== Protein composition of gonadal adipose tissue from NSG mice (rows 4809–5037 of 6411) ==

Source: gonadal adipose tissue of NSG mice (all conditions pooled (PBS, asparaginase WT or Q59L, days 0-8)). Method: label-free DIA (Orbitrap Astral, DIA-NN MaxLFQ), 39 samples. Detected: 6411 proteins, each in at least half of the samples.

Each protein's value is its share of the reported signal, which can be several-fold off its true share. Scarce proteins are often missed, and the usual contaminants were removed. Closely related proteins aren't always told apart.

Exosome complex component RRP46 (Exosc5): 13 ppm; HECT domain E3 ubiquitin protein ligase 4 (Hectd4): 13 ppm; Rho GTPase-activating protein 26 (Arhgap26): 13 ppm; GRB2-associated-binding protein 2 (Gab2): 13 ppm; Centrin-3 (Cetn3): 13 ppm; RNA-binding protein 7 (Rbm7): 13 ppm; Granule associated Rac and RHOG effector 1 (Garre1): 13 ppm; Hexokinase-3 (Hk3): 13 ppm; Ferredoxin-2, mitochondrial (Fdx2): 13 ppm; TLE family member 5 (Tle5): 13 ppm; Nipped-B-like protein (Nipbl): 13 ppm; Structural maintenance of chromosomes flexible hinge domain-containing protein 1 (Smchd1): 13 ppm; Transcriptional regulator ATRX (Atrx): 13 ppm; Ankyrin repeat and KH domain containing 1 (Ankhd1): 13 ppm; Sodium/myo-inositol cotransporter (Slc5a3): 13 ppm; Complement C1q tumor necrosis factor-related protein 5 (C1qtnf5): 13 ppm.
AN1-type zinc finger protein 2B (Zfand2b): 13 ppm; Interferon regulatory factor 2-binding protein 1 (Irf2bp1): 13 ppm; Arylamine N-acetyltransferase 2 (Nat2): 13 ppm; Uncharacterized protein C1orf122 homolog (B1ARW8): 13 ppm; Inositol hexakisphosphate and diphosphoinositol-pentakisphosphate kinase 2 (Ppip5k2): 13 ppm; Transmembrane protein with metallophosphoesterase domain (Tmppe): 13 ppm; tRNA (guanine(26)-N(2))-dimethyltransferase (Trmt1): 13 ppm; Peroxisomal membrane protein 11B (Pex11b): 13 ppm; WD repeat and FYVE domain-containing protein 3 (Wdfy3): 13 ppm; Family with sequence similarity 98, member C (Fam98c): 13 ppm; Protein enabled homolog (Enah): 13 ppm; CLIP-associating protein 1 (Clasp1): 13 ppm; Coenzyme Q-binding protein COQ10 homolog B, mitochondrial (Coq10b): 13 ppm; Disco-interacting protein 2 homolog A (Dip2a): 13 ppm; Acidic fibroblast growth factor intracellular-binding protein (Fibp): 13 ppm; Splicing factor 3B subunit 5 (Sf3b5): 13 ppm.
Focadhesin (Focad): 13 ppm; E3 ubiquitin-protein ligase LRSAM1 (Lrsam1): 13 ppm; Band 4.1-like protein 5 (Epb41l5): 13 ppm; Tetratricopeptide repeat protein 9C (Ttc9c): 13 ppm; AP-1 complex subunit sigma-2 (Ap1s2): 13 ppm; Nuclear cap-binding protein subunit 3 (Ncbp3): 13 ppm; Proton-coupled zinc antiporter SLC30A5 (Slc30a5): 13 ppm; Rho GTPase-activating protein 12 (Arhgap12): 13 ppm; E3 ubiquitin-protein ligase TRIM21 (Trim21): 13 ppm; Anoctamin-1 (Ano1): 13 ppm; RNA-binding protein 28 (Rbm28): 13 ppm; Ras-related protein Rab-27B (Rab27b): 13 ppm; PHD finger protein 3 (Phf3): 13 ppm; mRNA (2'-O-methyladenosine-N(6)-)-methyltransferase (Pcif1): 13 ppm; Ral GTPase-activating protein subunit alpha-2 (Ralgapa2): 13 ppm; Keratinocyte-associated transmembrane protein 2 (Kct2): 13 ppm.
AP-3 complex subunit mu-2 (Ap3m2): 13 ppm; Vascular endothelial growth factor receptor 3 (Flt4): 13 ppm; Spliceosome-associated protein CWC15 homolog (Cwc15): 13 ppm; Ras and Rab interactor 3 (Rin3): 13 ppm; RING finger protein 141 (Rnf141): 13 ppm; Endoplasmic reticulum mannosyl-oligosaccharide 1,2-alpha-mannosidase (Man1b1): 13 ppm; Solute carrier family 2, facilitated glucose transporter member 3 (Slc2a3): 13 ppm; Protein FAM168A (Fam168a): 13 ppm; Claudin-15 (Cldn15): 13 ppm; Merlin (Nf2): 13 ppm; Stabilizer of axonemal microtubules 4 (Saxo4): 13 ppm; Transmembrane protein 104 (Tmem104): 13 ppm; Gem-associated protein 5 (Gemin5): 13 ppm; Serine/threonine-protein kinase DCLK1 (Dclk1): 13 ppm; SR-related CTD-associated factor 11 (Scaf11): 13 ppm; Ribosome biogenesis protein BOP1 (Bop1): 13 ppm.
Alanine--tRNA ligase, mitochondrial (Aars2): 13 ppm; Protein TANC1 (Tanc1): 13 ppm; Sodium-coupled neutral amino acid transporter 3 (Slc38a3): 13 ppm; Methionine synthase reductase (Mtrr): 13 ppm; E3 ubiquitin-protein ligase parkin (Prkn): 13 ppm; Syntaxin-binding protein 5 (Stxbp5): 13 ppm; Ras-related protein M-Ras (Mras): 13 ppm; FGFR1 oncogene partner 2 homolog (Fgfr1op2): 13 ppm; SH2B adapter protein 1 (Sh2b1): 13 ppm; Hyaluronidase-2 (Hyal2): 13 ppm; Peptidyl-glycine alpha-amidating monooxygenase (Pam): 13 ppm; Receptor expression-enhancing protein 3 (Reep3): 13 ppm; Protein strawberry notch homolog 1 (Sbno1): 13 ppm; Tumor protein p53-inducible protein 11 (Trp53i11): 13 ppm; CRK SH3-binding GNRP (Rapgef1): 13 ppm; Transformation/transcription domain-associated protein (Trrap): 13 ppm.
Protein FAM3A (Fam3a): 13 ppm; Protein ITPRID2 (Itprid2): 13 ppm; Arfaptin-2 (Arfip2): 13 ppm; Leucine-rich repeat transmembrane protein FLRT2 (Flrt2): 13 ppm; Transcriptional regulator QRICH1 (Qrich1): 13 ppm; Probable gluconokinase (Idnk): 13 ppm; Arf-GAP with GTPase, ANK repeat and PH domain-containing protein 3 (Agap3): 13 ppm; Diphthine methyl ester synthase (Dph5): 13 ppm; Cytospin-B (Specc1): 13 ppm; Kinesin-like protein KIF1A (Kif1a): 13 ppm; Nuclear factor of activated T-cells, cytoplasmic 1 (Nfatc1): 13 ppm; MAP kinase-interacting serine/threonine-protein kinase 1 (Mknk1): 13 ppm; DDB1- and CUL4-associated factor 7 (Dcaf7): 13 ppm; Inactive tyrosine-protein kinase PEAK1 (Peak1): 13 ppm; NPC intracellular cholesterol transporter 1 (Npc1): 13 ppm; Arginine/serine-rich coiled-coil protein 2 (Rsrc2): 13 ppm.
Protein prenyltransferase alpha subunit repeat containing 1 (Ptar1): 13 ppm; Pleckstrin homology domain-containing family A member 2 (Plekha2): 13 ppm; TGF-beta receptor type-1 (Tgfbr1): 13 ppm; Lactadherin (Mfge8): 13 ppm; Guanine nucleotide-binding protein subunit alpha-12 (Gna12): 13 ppm; Putative divalent cation/proton antiporter TMEM165 (Tmem165): 13 ppm; Peroxisome assembly protein 26 (Pex26): 13 ppm; Nuclease EXOG, mitochondrial (Exog): 13 ppm; Inositol polyphosphate 5-phosphatase OCRL (Ocrl): 13 ppm; RILP-like protein 1 (Rilpl1): 13 ppm; Proline-, glutamic acid- and leucine-rich protein 1 (Pelp1): 13 ppm; Oligophrenin-1 (Ophn1): 13 ppm; Protein phosphatase 1 regulatory subunit 37 (Ppp1r37): 13 ppm; ADP-ribosylation factor-like protein 4A (Arl4a): 12 ppm; p21-activated protein kinase-interacting protein 1 (Pak1ip1): 12 ppm; Neogenin (Neo1): 12 ppm.
Ubiquitin-related modifier 1 (Urm1): 12 ppm; LLGL scribble cell polarity complex component 2 (Llgl2): 12 ppm; Small ribosomal subunit protein uS11m (Mrps11): 12 ppm; Engulfment and cell motility protein 2 (Elmo2): 12 ppm; Ras-related protein Rab-31 (Rab31): 12 ppm; Serum amyloid A-4 protein (Saa4): 12 ppm; Protein MTSS 1 (Mtss1): 12 ppm; F-box/WD repeat-containing protein 8 (Fbxw8): 12 ppm; Zinc finger and BTB domain containing 16 (Zbtb16): 12 ppm; SH3 domain and tetratricopeptide repeats 1 (Sh3tc1): 12 ppm; U3 small nucleolar ribonucleoprotein protein MPP10 (Mphosph10): 12 ppm; Lysine-specific demethylase 3B (Kdm3b): 12 ppm; Serine/threonine-protein kinase 26 (Stk26): 12 ppm; General transcription factor IIE subunit 1 (Gtf2e1): 12 ppm; Mitochondrial adenyl nucleotide antiporter SLC25A23 (Slc25a23): 12 ppm; C-Jun-amino-terminal kinase-interacting protein 3 (Mapk8ip3): 12 ppm.
Peroxisome assembly protein 12 (Pex12): 12 ppm; Exosome complex component RRP41 (Exosc4): 12 ppm; Interferon-inducible protein AIM2 (Aim2): 12 ppm; ER lumen protein-retaining receptor 1 (Kdelr1): 12 ppm; Rho GTPase-activating protein 21 (Arhgap21): 12 ppm; E3 ubiquitin-protein ligase RBBP6 (Rbbp6): 12 ppm; Reticulon-1 (Rtn1): 12 ppm; TBC1 domain family member 8B (Tbc1d8b): 12 ppm; Exostosin-like 3 (Extl3): 12 ppm; Protein FAM107B (Fam107b): 12 ppm; Tyrosine--tRNA ligase, mitochondrial (Yars2): 12 ppm; Integrator complex subunit 7 (Ints7): 12 ppm; Adenosine 3'-phospho 5'-phosphosulfate transporter 1 (Slc35b2): 12 ppm; GRB10-interacting GYF protein 1 (Gigyf1): 12 ppm; Sphingolipid delta(4)-desaturase DES1 (Degs1): 12 ppm; Cytospin-A (Specc1l): 12 ppm.
8-oxo-dGDP phosphatase NUDT18 (Nudt18): 12 ppm; Myotubularin-related protein 10 (Mtmr10): 12 ppm; Polyprenol dehydrogenase (Dhrsx): 12 ppm; Numb-like protein (Numbl): 12 ppm; UDP-N-acetylglucosamine transferase subunit ALG14 (Alg14): 12 ppm; Segment polarity protein dishevelled homolog DVL-2 (Dvl2): 12 ppm; Coagulation factor V (F5): 12 ppm; Leukocyte surface antigen CD47 (Cd47): 12 ppm; DNA mismatch repair protein Msh6 (Msh6): 12 ppm; Ubiquilin-4 (Ubqln4): 12 ppm; GTP-binding protein REM 1 (Rem1): 12 ppm; Small nuclear ribonucleoprotein F (Snrpf): 12 ppm; Ankyrin repeat and IBR domain-containing protein 1 (Ankib1): 12 ppm; ATPase inhibitor, mitochondrial (Atp5if1): 12 ppm; Ephrin type-B receptor 2 (Ephb2): 12 ppm; ATP-binding cassette sub-family C member 10 (Abcc10): 12 ppm.
Docking protein 2 (Dok2): 12 ppm; Glutamine-dependent NAD(+) synthetase (Nadsyn1): 12 ppm; Neurobeachin like 1 (Nbeal1): 12 ppm; mRNA decay activator protein ZFP36L1 (Zfp36l1): 12 ppm; Phospholipase D2 (Pld2): 12 ppm; Ras-related protein Rab-37 (Rab37): 12 ppm; AN1-type zinc finger protein 1 (Zfand1): 12 ppm; Protein ELYS (Ahctf1): 12 ppm; Calpain-5 (Capn5): 12 ppm; CTD nuclear envelope phosphatase 1 (Ctdnep1): 12 ppm; Diacylglycerol kinase eta (Dgkh): 12 ppm; Coiled-coil domain-containing protein 12 (Ccdc12): 12 ppm; R3H domain containing 1 (R3hdm1): 12 ppm; Golgi-resident adenosine 3',5'-bisphosphate 3'-phosphatase (Bpnt2): 12 ppm; ArfGAP with dual PH domains 1 (Adap1): 12 ppm; Nuclear cap-binding protein subunit 2 (Ncbp2): 12 ppm.
DNA topoisomerase 3-beta-1 (Top3b): 12 ppm; ADP-ribose glycohydrolase MACROD1 (Macrod1): 12 ppm; E3 ubiquitin-protein ligase ZNF598 (Znf598): 12 ppm; Protein S100-B (S100b): 12 ppm; Tuberin (Tsc2): 12 ppm; Rho GTPase-activating protein 45 (Arhgap45): 12 ppm; Inactive dipeptidyl peptidase 10 (Dpp10): 12 ppm; Metastasis-associated protein MTA1 (Mta1): 12 ppm; Putative peptidyl-tRNA hydrolase PTRHD1 (Ptrhd1): 12 ppm; Vitamin K-dependent protein S (Pros1): 12 ppm; DNA-directed RNA polymerase III subunit RPC5 (Polr3e): 12 ppm; C2 domain-containing protein 2 (C2cd2): 12 ppm; Circadian locomoter output cycles protein kaput (Clock): 12 ppm; Thymocyte nuclear protein 1 (Thyn1): 12 ppm; Regulator of nonsense transcripts 2 (Upf2): 12 ppm; Neural cell adhesion molecule L1-like protein (Chl1): 12 ppm.
Receptor-type tyrosine-protein phosphatase kappa (Ptprk): 12 ppm; Kinesin-associated protein 3 (Kifap3): 12 ppm; Synergin gamma (Synrg): 12 ppm; Retinoic acid receptor RXR-alpha (Rxra): 12 ppm; GTP-binding protein Rit1 (Rit1): 12 ppm; Syntaxin-binding protein 6 (Stxbp6): 12 ppm; Kin of IRRE-like protein 1 (Kirrel1): 12 ppm; Adenylate cyclase type 6 (Adcy6): 12 ppm; Protein pelota homolog (Pelo): 12 ppm; DNA replication licensing factor MCM7 (Mcm7): 12 ppm; TRAF family member-associated NF-kappa-B activator (Tank): 12 ppm; Pleckstrin homology domain-containing family G member 5 (Plekhg5): 12 ppm; General transcription factor 3C polypeptide 1 (Gtf3c1): 12 ppm; Dynein axonemal assembly factor 5 (Dnaaf5): 12 ppm; dCTP pyrophosphatase 1 (Dctpp1): 12 ppm; N-terminal kinase-like protein (Scyl1): 12 ppm.
Grancalcin (Gca): 12 ppm; KIF-binding protein (Kifbp): 12 ppm; Pleckstrin homology domain-containing family G member 3 (Plekhg3): 12 ppm; Protein misato homolog 1 (Msto1): 12 ppm; Nuclear respiratory factor 1 (Nrf1): 12 ppm; RalBP1-associated Eps domain-containing protein 2 (Reps2): 12 ppm; DNA replication licensing factor MCM5 (Mcm5): 12 ppm; Macrophage-stimulating protein receptor (Mst1r): 12 ppm; tRNA (cytosine(72)-C(5))-methyltransferase NSUN6 (Nsun6): 12 ppm; Eukaryotic translation initiation factor 2D (Eif2d): 12 ppm; BCL2/adenovirus E1B 19 kDa protein-interacting protein 2 (Bnip2): 12 ppm; EEF1A lysine methyltransferase 2 (Eef1akmt2): 12 ppm; Transcriptional repressor p66 alpha (Gatad2a): 12 ppm; DNA-directed RNA polymerase, mitochondrial (Polrmt): 12 ppm; Fructose-1,6-bisphosphatase isozyme 2 (Fbp2): 12 ppm; Neuropilin-2 (Nrp2): 12 ppm.
General transcription factor IIIC, polypeptide 3 (Gtf3c3): 12 ppm; TBC1 domain family member 20 (Tbc1d20): 12 ppm; Nicotinamide/nicotinic acid mononucleotide adenylyltransferase 1 (Nmnat1): 12 ppm; Store-operated calcium entry-associated regulatory factor (Saraf): 12 ppm; tRNA (uracil-5-)-methyltransferase homolog A (Trmt2a): 12 ppm.